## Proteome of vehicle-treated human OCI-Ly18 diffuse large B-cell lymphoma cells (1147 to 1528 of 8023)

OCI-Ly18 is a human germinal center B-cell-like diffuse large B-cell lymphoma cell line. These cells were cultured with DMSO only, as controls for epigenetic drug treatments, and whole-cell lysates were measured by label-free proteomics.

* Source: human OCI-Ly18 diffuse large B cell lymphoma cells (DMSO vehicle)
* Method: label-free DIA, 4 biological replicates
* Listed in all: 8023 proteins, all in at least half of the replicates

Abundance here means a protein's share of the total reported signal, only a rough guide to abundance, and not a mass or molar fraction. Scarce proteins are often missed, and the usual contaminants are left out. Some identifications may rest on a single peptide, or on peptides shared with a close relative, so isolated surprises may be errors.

| rank | gene | protein name | amount (ppm) |
| --- | --- | --- | --- |
| 1147 | DDX51 | ATP-dependent RNA helicase DDX51 | 110 |
| 1148 | HMGCS1 | Hydroxymethylglutaryl-CoA synthase, cytoplasmic | 110 |
| 1149 | TFAM | Transcription factor A, mitochondrial | 110 |
| 1150 | SUGP2 | SURP and G-patch domain-containing protein 2 | 110 |
| 1151 | YTHDF2 | YTH domain-containing family protein 2 | 110 |
| 1152 | ARL3 | ADP-ribosylation factor-like protein 3 | 110 |
| 1153 | RNASEH2C | Ribonuclease H2 subunit C | 110 |
| 1154 | NUP54 | Nucleoporin p54 | 110 |
| 1155 | PLIN3 | Perilipin-3 | 110 |
| 1156 | ASNS | Asparagine synthetase [glutamine-hydrolyzing] | 100 |
| 1157 | HAUS7 | HAUS augmin-like complex subunit 7 | 100 |
| 1158 | CCDC47 | PAT complex subunit CCDC47 | 100 |
| 1159 | MSH6 | DNA mismatch repair protein Msh6 | 100 |
| 1160 | ERGIC1 | Endoplasmic reticulum-Golgi intermediate compartment protein 1 | 100 |
| 1161 | PRPF3 | U4/U6 small nuclear ribonucleoprotein Prp3 | 100 |
| 1162 | ELAC2 | Zinc phosphodiesterase ELAC protein 2 | 100 |
| 1163 | SYNRG | Synergin gamma | 100 |
| 1164 | ETF1 | Eukaryotic peptide chain release factor subunit 1 | 100 |
| 1165 | MOB1A | MOB kinase activator 1A | 100 |
| 1166 | GATD3 | Glutamine amidotransferase-like class 1 domain-containing protein 3, mitochondrial | 100 |
| 1167 | STK4 | Serine/threonine-protein kinase 4 | 100 |
| 1168 | BRIX1 | Ribosome biogenesis protein BRX1 homolog | 100 |
| 1169 | CMPK1 | UMP-CMP kinase | 100 |
| 1170 | PCMT1 | Protein-L-isoaspartate(D-aspartate) O-methyltransferase | 100 |
| 1171 | GAR1 | H/ACA ribonucleoprotein complex subunit 1 | 100 |
| 1172 | PRRC2C | Protein PRRC2C | 100 |
| 1173 | NUP62 | Nuclear pore glycoprotein p62 | 100 |
| 1174 | RPP30 | Ribonuclease P protein subunit p30 | 100 |
| 1175 | ESYT1 | Extended synaptotagmin-1 | 100 |
| 1176 | RPL7L1 | Ribosomal protein uL30-like | 100 |
| 1177 | ABCF1 | ATP-binding cassette sub-family F member 1 | 100 |
| 1178 | NELFA | Negative elongation factor A | 100 |
| 1179 | H1-4 | Histone H1.4 | 100 |
| 1180 | QRICH1 | Transcriptional regulator QRICH1 | 100 |
| 1181 | MRPS28 | Small ribosomal subunit protein bS1m | 100 |
| 1182 | GRPEL1 | GrpE protein homolog 1, mitochondrial | 100 |
| 1183 | SCO1 | Protein SCO1 homolog, mitochondrial | 100 |
| 1184 | TMED9 | Transmembrane emp24 domain-containing protein 9 | 100 |
| 1185 | NHERF1 | Na(+)/H(+) exchange regulatory cofactor NHE-RF1 | 100 |
| 1186 | ATP6V1A | V-type proton ATPase catalytic subunit A | 100 |
| 1187 | FN3KRP | Ketosamine-3-kinase | 100 |
| 1188 | ANXA11 | Annexin A11 | 100 |
| 1189 | OXSR1 | Serine/threonine-protein kinase OSR1 | 100 |
| 1190 | LYPLA1 | Acyl-protein thioesterase 1 | 100 |
| 1191 | AIFM2 | Ferroptosis suppressor protein 1 | 100 |
| 1192 | PUM1 | Pumilio homolog 1 | 100 |
| 1193 | WASF2 | Actin-binding protein WASF2 | 100 |
| 1194 | ILKAP | Integrin-linked kinase-associated serine/threonine phosphatase 2C | 100 |
| 1195 | CPSF7 | Cleavage and polyadenylation specificity factor subunit 7 | 100 |
| 1196 | SRRM2 | Serine/arginine repetitive matrix protein 2 | 100 |
| 1197 | IFI16 | Gamma-interferon-inducible protein 16 | 100 |
| 1198 | CASP8 | Caspase-8 | 100 |
| 1199 | RRP1 | Ribosomal RNA processing protein 1 homolog A | 100 |
| 1200 | THUMPD1 | THUMP domain-containing protein 1 | 100 |
| 1201 | LRRC47 | Leucine-rich repeat-containing protein 47 | 100 |
| 1202 | FAM107B | Protein FAM107B | 100 |
| 1203 | EDC4 | Enhancer of mRNA-decapping protein 4 | 100 |
| 1204 | DRG1 | Developmentally-regulated GTP-binding protein 1 | 100 |
| 1205 | UQCR10 | Cytochrome b-c1 complex subunit 9 | 99 |
| 1206 | HSD17B12 | Very-long-chain 3-oxoacyl-CoA reductase | 99 |
| 1207 | DCK | Deoxycytidine kinase | 99 |
| 1208 | MRPS18B | Small ribosomal subunit protein mS40 | 99 |
| 1209 | AP2M1 | AP-2 complex subunit mu | 99 |
| 1210 | RAC1 | Ras-related C3 botulinum toxin substrate 1 | 99 |
| 1211 | UBE2L6 | Ubiquitin/ISG15-conjugating enzyme E2 L6 | 99 |
| 1212 | WDR12 | Ribosome biogenesis protein WDR12 | 99 |
| 1213 | MAPK1 | Mitogen-activated protein kinase 1 | 99 |
| 1214 | CSNK2A2 | Casein kinase II subunit alpha' | 99 |
| 1215 | MIA2 | Melanoma inhibitory activity protein 2 | 98 |
| 1216 | MRM1 | rRNA methyltransferase 1, mitochondrial | 98 |
| 1217 | CTNNBL1 | Beta-catenin-like protein 1 | 98 |
| 1218 | IWS1 | Protein IWS1 homolog | 98 |
| 1219 | CLUH | Clustered mitochondria protein homolog | 98 |
| 1220 | SEC23B | Protein transport protein Sec23B | 98 |
| 1221 | NEK9 | Serine/threonine-protein kinase Nek9 | 98 |
| 1222 | NCAPH | Condensin complex subunit 2 | 98 |
| 1223 | NDUFA6 | NADH dehydrogenase [ubiquinone] 1 alpha subcomplex subunit 6 | 98 |
| 1224 | PTPN11 | Tyrosine-protein phosphatase non-receptor type 11 | 97 |
| 1225 | SOD2 | Superoxide dismutase [Mn], mitochondrial | 97 |
| 1226 | PNPT1 | Polyribonucleotide nucleotidyltransferase 1, mitochondrial | 97 |
| 1227 | OARD1 | ADP-ribose glycohydrolase OARD1 | 97 |
| 1228 | NEDD8 | Ubiquitin-like protein NEDD8 | 97 |
| 1229 | POLR1E | DNA-directed RNA polymerase I subunit RPA49 | 97 |
| 1230 | DOCK2 | Dedicator of cytokinesis protein 2 | 97 |
| 1231 | VAPB | Vesicle-associated membrane protein-associated protein B/C | 97 |
| 1232 | DHCR7 | 7-dehydrocholesterol reductase | 96 |
| 1233 | NIP7 | 60S ribosome subunit biogenesis protein NIP7 homolog | 96 |
| 1234 | UTP6 | U3 small nucleolar RNA-associated protein 6 homolog | 96 |
| 1235 | HDHD5 | Haloacid dehalogenase-like hydrolase domain-containing 5 | 96 |
| 1236 | SRM | Spermidine synthase | 95 |
| 1237 | CAMK2D | Calcium/calmodulin-dependent protein kinase type II subunit delta | 95 |
| 1238 | RNH1 | Ribonuclease inhibitor | 95 |
| 1239 | HLA-B | HLA class I histocompatibility antigen, B alpha chain | 95 |
| 1240 | YEATS2 | YEATS domain-containing protein 2 | 95 |
| 1241 | EP400 | E1A-binding protein p400 | 95 |
| 1242 | CHD1L | Chromodomain-helicase-DNA-binding protein 1-like | 95 |
| 1243 | CHMP1A | Charged multivesicular body protein 1a | 95 |
| 1244 | TRMT10C | tRNA methyltransferase 10 homolog C | 94 |
| 1245 | POLR2H | DNA-directed RNA polymerases I, II, and III subunit RPABC3 | 94 |
| 1246 | ARHGEF2 | Rho guanine nucleotide exchange factor 2 | 94 |
| 1247 | ACD | Adrenocortical dysplasia protein homolog | 94 |
| 1248 | TUBB2A | Tubulin beta-2A chain | 94 |
| 1249 | NDUFS1 | NADH-ubiquinone oxidoreductase 75 kDa subunit, mitochondrial | 94 |
| 1250 | TRMT112 | Multifunctional methyltransferase subunit TRM112-like protein | 94 |
| 1251 | ZNF24 | Zinc finger protein 24 | 94 |
| 1252 | NDUFS6 | NADH dehydrogenase [ubiquinone] iron-sulfur protein 6, mitochondrial | 94 |
| 1253 | DNM2 | Dynamin-2 | 93 |
| 1254 | TLN2 | Talin-2 | 93 |
| 1255 | WDR18 | WD repeat-containing protein 18 | 93 |
| 1256 | SUPT6H | Transcription elongation factor SPT6 | 93 |
| 1257 | CARS1 | Cysteine--tRNA ligase, cytoplasmic | 93 |
| 1258 | PMPCA | Mitochondrial-processing peptidase subunit alpha | 93 |
| 1259 | NOB1 | RNA-binding protein NOB1 | 93 |
| 1260 | UBR4 | E3 ubiquitin-protein ligase UBR4 | 93 |
| 1261 | DDAH1 | N(G),N(G)-dimethylarginine dimethylaminohydrolase 1 | 92 |
| 1262 | PITPNB | Phosphatidylinositol transfer protein beta isoform | 92 |
| 1263 | XPOT | Exportin-T | 92 |
| 1264 | ISG15 | Ubiquitin-like protein ISG15 | 92 |
| 1265 | NSUN2 | RNA cytosine C(5)-methyltransferase NSUN2 | 92 |
| 1266 | MTREX | Exosome RNA helicase MTR4 | 92 |
| 1267 | ATP5MJ | ATP synthase F(0) complex subunit j, mitochondrial | 92 |
| 1268 | USO1 | General vesicular transport factor p115 | 92 |
| 1269 | NDUFB7 | NADH dehydrogenase [ubiquinone] 1 beta subcomplex subunit 7 | 92 |
| 1270 | MRTO4 | mRNA turnover protein 4 homolog | 92 |
| 1271 | DBI | Acyl-CoA-binding protein | 92 |
| 1272 | HDAC1 | Histone deacetylase 1 | 92 |
| 1273 | DECR1 | 2,4-dienoyl-CoA reductase [(3E)-enoyl-CoA-producing], mitochondrial | 92 |
| 1274 | ADA | Adenosine deaminase | 91 |
| 1275 | SRP54 | Signal recognition particle subunit SRP54 | 91 |
| 1276 | ADRM1 | Proteasomal ubiquitin receptor ADRM1 | 91 |
| 1277 | HEXA | Beta-hexosaminidase subunit alpha | 91 |
| 1278 | REXO2 | Oligoribonuclease, mitochondrial | 91 |
| 1279 | COPS2 | COP9 signalosome complex subunit 2 | 91 |
| 1280 | EIF2A | Eukaryotic translation initiation factor 2A | 91 |
| 1281 | NAE1 | NEDD8-activating enzyme E1 regulatory subunit | 90 |
| 1282 | CYCS | Cytochrome c | 90 |
| 1283 | ADSL | Adenylosuccinate lyase | 90 |
| 1284 | RB1 | Retinoblastoma-associated protein | 90 |
| 1285 | GBE1 | 1,4-alpha-glucan-branching enzyme | 90 |
| 1286 | HNRNPCL3/HNRNPCL1/HNRNPCL4 | Heterogeneous nuclear ribonucleoprotein C-like 3 | 90 |
| 1287 | CKAP5 | Cytoskeleton-associated protein 5 | 90 |
| 1288 | RAD21 | Double-strand-break repair protein rad21 homolog | 90 |
| 1289 | CPNE3 | Copine-3 | 90 |
| 1290 | PRPF40A | Pre-mRNA-processing factor 40 homolog A | 90 |
| 1291 | SDHB | Succinate dehydrogenase [ubiquinone] iron-sulfur subunit, mitochondrial | 89 |
| 1292 | CLNS1A | Methylosome subunit pICln | 89 |
| 1293 | NIT2 | Omega-amidase NIT2 | 89 |
| 1294 | DGKA | Diacylglycerol kinase alpha | 89 |
| 1295 | PDCD11 | Protein RRP5 homolog | 89 |
| 1296 | DIMT1 | Dimethyladenosine transferase | 89 |
| 1297 | RPRD1B | Regulation of nuclear pre-mRNA domain-containing protein 1B | 89 |
| 1298 | XRN2 | 5'-3' exoribonuclease 2 | 89 |
| 1299 | NELFCD | Negative elongation factor C/D | 89 |
| 1300 | CDK11B | Cyclin-dependent kinase 11B | 89 |
| 1301 | CRIP1 | Cysteine-rich protein 1 | 89 |
| 1302 | NOL11 | Nucleolar protein 11 | 89 |
| 1303 | CUL1 | Cullin-1 | 88 |
| 1304 | DNAJB11 | DnaJ homolog subfamily B member 11 | 88 |
| 1305 | NDUFS3 | NADH dehydrogenase [ubiquinone] iron-sulfur protein 3, mitochondrial | 88 |
| 1306 | DNPEP | Aspartyl aminopeptidase | 88 |
| 1307 | BLTP2 | Bridge-like lipid transfer protein family member 2 | 88 |
| 1308 | IKZF1 | DNA-binding protein Ikaros | 88 |
| 1309 | GFUS | GDP-L-fucose synthase | 88 |
| 1310 | NUSAP1 | Nucleolar and spindle-associated protein 1 | 88 |
| 1311 | TRABD | TraB domain-containing protein | 88 |
| 1312 | RPA3 | Replication protein A 14 kDa subunit | 88 |
| 1313 | FLOT2 | Flotillin-2 | 88 |
| 1314 | WDR36 | WD repeat-containing protein 36 | 88 |
| 1315 | HK1 | Hexokinase-1 | 88 |
| 1316 | NUP107 | Nuclear pore complex protein Nup107 | 88 |
| 1317 | PABPN1 | Polyadenylate-binding protein 2 | 88 |
| 1318 | AKR7A2 | Aflatoxin B1 aldehyde reductase member 2 | 88 |
| 1319 | DCTN1 | Dynactin subunit 1 | 88 |
| 1320 | H1-10 | Histone H1.10 | 88 |
| 1321 | RFC4 | Replication factor C subunit 4 | 88 |
| 1322 | GRSF1 | G-rich sequence factor 1 | 88 |
| 1323 | VTA1 | Vacuolar protein sorting-associated protein VTA1 homolog | 88 |
| 1324 | UBE2S | Ubiquitin-conjugating enzyme E2 S | 87 |
| 1325 | BAZ1B | Tyrosine-protein kinase BAZ1B | 87 |
| 1326 | CASP3 | Caspase-3 | 87 |
| 1327 | ZNF326 | DBIRD complex subunit ZNF326 | 87 |
| 1328 | PLIN2 | Perilipin-2 | 87 |
| 1329 | MAP1LC3A | Microtubule-associated protein 1 light chain 3 alpha | 87 |
| 1330 | SMCHD1 | Structural maintenance of chromosomes flexible hinge domain-containing protein 1 | 87 |
| 1331 | GORASP2 | Golgi reassembly-stacking protein 2 | 87 |
| 1332 | CHMP4B | Charged multivesicular body protein 4b | 87 |
| 1333 | XPNPEP1 | Xaa-Pro aminopeptidase 1 | 87 |
| 1334 | MAP2K2 | Dual specificity mitogen-activated protein kinase kinase 2 | 87 |
| 1335 | IKZF2 | Zinc finger protein Helios | 87 |
| 1336 | PIK3AP1 | Phosphoinositide 3-kinase adapter protein 1 | 87 |
| 1337 | SH3GLB2 | Endophilin-B2 | 87 |
| 1338 | PITRM1 | Presequence protease, mitochondrial | 87 |
| 1339 | UBA6 | Ubiquitin-like modifier-activating enzyme 6 | 86 |
| 1340 | TPD52L2 | Tumor protein D54 | 86 |
| 1341 | CDK4 | Cyclin-dependent kinase 4 | 86 |
| 1342 | GSR | Glutathione reductase, mitochondrial | 86 |
| 1343 | RNMT | mRNA cap guanine-N(7) methyltransferase | 86 |
| 1344 | PRKCA | Protein kinase C alpha type | 86 |
| 1345 | MORF4L1 | Mortality factor 4-like protein 1 | 86 |
| 1346 | ZNF22 | Zinc finger protein 22 | 86 |
| 1347 | APEH | Acylamino-acid-releasing enzyme | 86 |
| 1348 | GATAD2A | Transcriptional repressor p66-alpha | 86 |
| 1349 | SMAD4 | Mothers against decapentaplegic homolog 4 | 86 |
| 1350 | SGTA | Small glutamine-rich tetratricopeptide repeat-containing protein alpha | 86 |
| 1351 | RPS6KA1 | Ribosomal protein S6 kinase alpha-1 | 85 |
| 1352 | LMNA | Prelamin-A/C | 85 |
| 1353 | SUPT4H1 | Transcription elongation factor SPT4 | 85 |
| 1354 | CD47 | Leukocyte surface antigen CD47 | 85 |
| 1355 | PDS5B | Sister chromatid cohesion protein PDS5 homolog B | 85 |
| 1356 | IDH3B | Isocitrate dehydrogenase [NAD] subunit beta, mitochondrial | 85 |
| 1357 | DBNL | Drebrin-like protein | 85 |
| 1358 | CTBP2 | C-terminal-binding protein 2 | 85 |
| 1359 | DIAPH1 | Protein diaphanous homolog 1 | 85 |
| 1360 | HLA-DPB1 | HLA class II histocompatibility antigen, DP beta 1 chain | 85 |
| 1361 | SAFB2 | Scaffold attachment factor B2 | 84 |
| 1362 | TMEM30A | Cell cycle control protein 50A | 84 |
| 1363 | CTCF | Transcriptional repressor CTCF | 84 |
| 1364 | SSR4 | Translocon-associated protein subunit delta | 84 |
| 1365 | GPS1 | COP9 signalosome complex subunit 1 | 84 |
| 1366 | COA7 | Cytochrome c oxidase assembly factor 7 | 84 |
| 1367 | PM20D2 | Xaa-Arg dipeptidase | 84 |
| 1368 | RO60 | RNA-binding protein RO60 | 84 |
| 1369 | ACSL3 | Fatty acid CoA ligase Acsl3 | 84 |
| 1370 | CNPY2 | Protein canopy homolog 2 | 84 |
| 1371 | MYO18A | Unconventional myosin-XVIIIa | 84 |
| 1372 | UBL4A | Ubiquitin-like protein 4A | 84 |
| 1373 | RALA | Ras-related protein Ral-A | 84 |
| 1374 | NDUFA13 | NADH dehydrogenase [ubiquinone] 1 alpha subcomplex subunit 13 | 84 |
| 1375 | PQBP1 | Polyglutamine-binding protein 1 | 83 |
| 1376 | DNAJC9 | DnaJ homolog subfamily C member 9 | 83 |
| 1377 | RAP1B | Ras-related protein Rap-1b | 83 |
| 1378 | PRRC2A | Protein PRRC2A | 83 |
| 1379 | HSPA14 | Heat shock 70 kDa protein 14 | 83 |
| 1380 | KNL1 | Outer kinetochore KNL1 complex subunit KNL1 | 83 |
| 1381 | LSM4 | U6 snRNA-associated Sm-like protein LSm4 | 83 |
| 1382 | LETM1 | Mitochondrial proton/calcium exchanger protein | 83 |
| 1383 | GGA2 | ADP-ribosylation factor-binding protein GGA2 | 83 |
| 1384 | ZNF638 | Zinc finger protein 638 | 83 |
| 1385 | RNF40 | E3 ubiquitin-protein ligase BRE1B | 83 |
| 1386 | DDX27 | Probable ATP-dependent RNA helicase DDX27 | 83 |
| 1387 | POLDIP3 | Polymerase delta-interacting protein 3 | 83 |
| 1388 | CD81 | CD81 antigen | 83 |
| 1389 | NOP14 | Nucleolar protein 14 | 82 |
| 1390 | PSMD9 | 26S proteasome non-ATPase regulatory subunit 9 | 82 |
| 1391 | PSMD10 | 26S proteasome non-ATPase regulatory subunit 10 | 82 |
| 1392 | QDPR | Dihydropteridine reductase | 82 |
| 1393 | ARHGEF1 | Rho guanine nucleotide exchange factor 1 | 82 |
| 1394 | NME2P1 | Putative nucleoside diphosphate kinase | 82 |
| 1395 | RIC8A | Chaperone Ric-8A | 82 |
| 1396 | XPC | DNA repair protein complementing XP-C cells | 82 |
| 1397 | KIF11 | Kinesin-like protein KIF11 | 82 |
| 1398 | DDX24 | ATP-dependent RNA helicase DDX24 | 82 |
| 1399 | TECR | Very-long-chain enoyl-CoA reductase | 82 |
| 1400 | MRPL28 | Large ribosomal subunit protein bL28m | 82 |
| 1401 | KRAS | GTPase KRas | 82 |
| 1402 | HAUS2 | HAUS augmin-like complex subunit 2 | 82 |
| 1403 | MAP2K1 | Dual specificity mitogen-activated protein kinase kinase 1 | 82 |
| 1404 | RELA | Transcription factor p65 | 82 |
| 1405 | DYNC1LI1 | Cytoplasmic dynein 1 light intermediate chain 1 | 82 |
| 1406 | PSPH | Phosphoserine phosphatase | 81 |
| 1407 | ARPC5L | Actin-related protein 2/3 complex subunit 5-like protein | 81 |
| 1408 | ERH | Enhancer of rudimentary homolog | 81 |
| 1409 | NUDT1 | Oxidized purine nucleoside triphosphate hydrolase | 81 |
| 1410 | CRKL | Crk-like protein | 81 |
| 1411 | NOC4L | Nucleolar complex protein 4 homolog | 81 |
| 1412 | MAT2B | Methionine adenosyltransferase 2 subunit beta | 81 |
| 1413 | NDUFV1 | NADH dehydrogenase [ubiquinone] flavoprotein 1, mitochondrial | 81 |
| 1414 | TAPBP | Tapasin | 81 |
| 1415 | IVD | Isovaleryl-CoA dehydrogenase, mitochondrial | 81 |
| 1416 | POLR2B | DNA-directed RNA polymerase II subunit RPB2 | 81 |
| 1417 | DDC | Aromatic-L-amino-acid decarboxylase | 81 |
| 1418 | WDR5 | WD repeat-containing protein 5 | 80 |
| 1419 | IK | Protein Red | 80 |
| 1420 | MAZ | Myc-associated zinc finger protein | 80 |
| 1421 | EXOSC4 | Exosome complex component RRP41 | 80 |
| 1422 | HMOX2 | Heme oxygenase 2 | 80 |
| 1423 | COPS7B | COP9 signalosome complex subunit 7b | 80 |
| 1424 | SRI | Sorcin | 80 |
| 1425 | IRAG2 | Inositol 1,4,5-triphosphate receptor associated 2 | 80 |
| 1426 | FLNA | Filamin-A | 80 |
| 1427 | EML4 | Echinoderm microtubule-associated protein-like 4 | 80 |
| 1428 | WDR82 | WD repeat-containing protein 82 | 80 |
| 1429 | HSD17B4 | Peroxisomal multifunctional enzyme type 2 | 80 |
| 1430 | SIN3A | Paired amphipathic helix protein Sin3a | 80 |
| 1431 | PAFAH1B1 | Platelet-activating factor acetylhydrolase IB subunit beta | 80 |
| 1432 | TMEM97 | Sigma intracellular receptor 2 | 80 |
| 1433 | CCDC124 | Coiled-coil domain-containing protein 124 | 80 |
| 1434 | ZC3HAV1 | Zinc finger CCCH-type antiviral protein 1 | 79 |
| 1435 | PEPD | Xaa-Pro dipeptidase | 79 |
| 1436 | ACTN1 | Alpha-actinin-1 | 79 |
| 1437 | IPO8 | Importin-8 | 79 |
| 1438 | GFPT1 | Glutamine--fructose-6-phosphate aminotransferase [isomerizing] 1 | 79 |
| 1439 | HMGN4 | High mobility group nucleosome-binding domain-containing protein 4 | 79 |
| 1440 | CORO7 | Coronin-7 | 79 |
| 1441 | TFG | Protein TFG | 79 |
| 1442 | BCAT1 | Branched-chain-amino-acid aminotransferase, cytosolic | 79 |
| 1443 | SUPT5H | Transcription elongation factor SPT5 | 79 |
| 1444 | DYNC1I2 | Cytoplasmic dynein 1 intermediate chain 2 | 79 |
| 1445 | SAMM50 | Sorting and assembly machinery component 50 homolog | 79 |
| 1446 | NDUFS2 | NADH dehydrogenase [ubiquinone] iron-sulfur protein 2, mitochondrial | 78 |
| 1447 | UFC1 | Ubiquitin-fold modifier-conjugating enzyme 1 | 78 |
| 1448 | VPS4B | Vacuolar protein sorting-associated protein 4B | 78 |
| 1449 | BRD4 | Bromodomain-containing protein 4 | 78 |
| 1450 | NOSIP | Nitric oxide synthase-interacting protein | 78 |
| 1451 | CAPNS1 | Calpain small subunit 1 | 78 |
| 1452 | GTF2B | Transcription initiation factor IIB | 78 |
| 1453 | UNC45A | Protein unc-45 homolog A | 78 |
| 1454 | CUL4B | Cullin-4B | 78 |
| 1455 | NUFIP2 | FMR1-interacting protein NUFIP2 | 78 |
| 1456 | PGM2 | Phosphopentomutase | 78 |
| 1457 | ELMO1 | Engulfment and cell motility protein 1 | 78 |
| 1458 | USP24 | Ubiquitin carboxyl-terminal hydrolase 24 | 78 |
| 1459 | TBL3 | Transducin beta-like protein 3 | 78 |
| 1460 | SLTM | SAFB-like transcription modulator | 78 |
| 1461 | DIS3 | Exosome complex exonuclease RRP44 | 78 |
| 1462 | FLNB | Filamin-B | 78 |
| 1463 | HARS1 | Histidine--tRNA ligase, cytoplasmic | 77 |
| 1464 | PRPS2 | Ribose-phosphate pyrophosphokinase 2 | 77 |
| 1465 | SLC25A4 | ADP/ATP translocase 1 | 77 |
| 1466 | EIF2B1 | Translation initiation factor eIF2B subunit alpha | 77 |
| 1467 | PIN4 | Peptidyl-prolyl cis-trans isomerase NIMA-interacting 4 | 77 |
| 1468 | UBE2Z | Ubiquitin-conjugating enzyme E2 Z | 77 |
| 1469 | HAT1 | Histone acetyltransferase type B catalytic subunit | 77 |
| 1470 | PPHLN1 | Periphilin-1 | 77 |
| 1471 | GNL3 | Guanine nucleotide-binding protein-like 3 | 77 |
| 1472 | SLC43A3 | Equilibrative nucleobase transporter 1 | 77 |
| 1473 | FUBP3 | Far upstream element-binding protein 3 | 77 |
| 1474 | MRPS30 | Large ribosomal subunit protein mL65 | 77 |
| 1475 | ECHS1 | Enoyl-CoA hydratase, mitochondrial | 77 |
| 1476 | MRPS34 | Small ribosomal subunit protein mS34 | 77 |
| 1477 | GET3 | ATPase GET3 | 77 |
| 1478 | MCTS1 | Malignant T-cell-amplified sequence 1 | 77 |
| 1479 | MBNL1 | Muscleblind-like protein 1 | 77 |
| 1480 | MRPL15 | Large ribosomal subunit protein uL15m | 77 |
| 1481 | THOC2 | THO complex subunit 2 | 77 |
| 1482 | TMEM70 | Transmembrane protein 70, mitochondrial | 77 |
| 1483 | SUGT1 | Protein SGT1 homolog | 77 |
| 1484 | MT-ATP6 | ATP synthase F(0) complex subunit a | 76 |
| 1485 | POLD3 | DNA polymerase delta subunit 3 | 76 |
| 1486 | ECPAS | Proteasome adapter and scaffold protein ECM29 | 76 |
| 1487 | PDXK | Pyridoxal kinase | 76 |
| 1488 | EBNA1BP2 | Probable rRNA-processing protein EBP2 | 76 |
| 1489 | HK2 | Hexokinase-2 | 76 |
| 1490 | YLPM1 | YLP motif-containing protein 1 | 76 |
| 1491 | NDUFB10 | NADH dehydrogenase [ubiquinone] 1 beta subcomplex subunit 10 | 76 |
| 1492 | PTPN2 | Tyrosine-protein phosphatase non-receptor type 2 | 76 |
| 1493 | RAVER1 | Ribonucleoprotein PTB-binding 1 | 76 |
| 1494 | SLC25A19 | Mitochondrial thiamine pyrophosphate carrier | 76 |
| 1495 | XXYLT1 | Xyloside xylosyltransferase 1 | 76 |
| 1496 | RBM22 | Pre-mRNA-splicing factor RBM22 | 76 |
| 1497 | MRE11 | Double-strand break repair protein MRE11 | 76 |
| 1498 | DLG1 | Disks large homolog 1 | 76 |
| 1499 | POLRMT | DNA-directed RNA polymerase, mitochondrial | 75 |
| 1500 | TST | Thiosulfate sulfurtransferase | 75 |
| 1501 | RNASEH2A | Ribonuclease H2 subunit A | 75 |
| 1502 | TBL1XR1 | F-box-like/WD repeat-containing protein TBL1XR1 | 75 |
| 1503 | COPS6 | COP9 signalosome complex subunit 6 | 75 |
| 1504 | GOLGB1 | Golgin subfamily B member 1 | 75 |
| 1505 | LMAN2 | Vesicular integral-membrane protein VIP36 | 75 |
| 1506 | TOMM34 | Mitochondrial import receptor subunit TOM34 | 75 |
| 1507 | PYCR3 | Pyrroline-5-carboxylate reductase 3 | 75 |
| 1508 | APBB1IP | Amyloid beta A4 precursor protein-binding family B member 1-interacting protein | 75 |
| 1509 | EIF2B2 | Translation initiation factor eIF2B subunit beta | 75 |
| 1510 | SH3BGRL | Adapter SH3BGRL | 75 |
| 1511 | NUP155 | Nuclear pore complex protein Nup155 | 75 |
| 1512 | STX7 | Syntaxin-7 | 74 |
| 1513 | PPP4R3A | Serine/threonine-protein phosphatase 4 regulatory subunit 3A | 74 |
| 1514 | PIK3C3 | Phosphatidylinositol 3-kinase catalytic subunit type 3 | 74 |
| 1515 | CYBC1 | Cytochrome b-245 chaperone 1 | 74 |
| 1516 | PLRG1 | Pleiotropic regulator 1 | 74 |
| 1517 | MRPS26 | Small ribosomal subunit protein mS26 | 74 |
| 1518 | EMD | Emerin | 74 |
| 1519 | RRBP1 | Ribosome-binding protein 1 | 74 |
| 1520 | PLAA | Phospholipase A-2-activating protein | 74 |
| 1521 | FAF2 | FAS-associated factor 2 | 74 |
| 1522 | CPSF1 | Cleavage and polyadenylation specificity factor subunit 1 | 74 |
| 1523 | CSTB | Cystatin-B | 74 |
| 1524 | NOC2L | Nucleolar complex protein 2 homolog | 74 |
| 1525 | ARHGAP17 | Rho GTPase-activating protein 17 | 74 |
| 1526 | ALDH16A1 | Aldehyde dehydrogenase family 16 member A1 | 74 |
| 1527 | YKT6 | Synaptobrevin homolog YKT6 | 74 |
| 1528 | CSNK1A1 | Casein kinase I isoform alpha | 73 |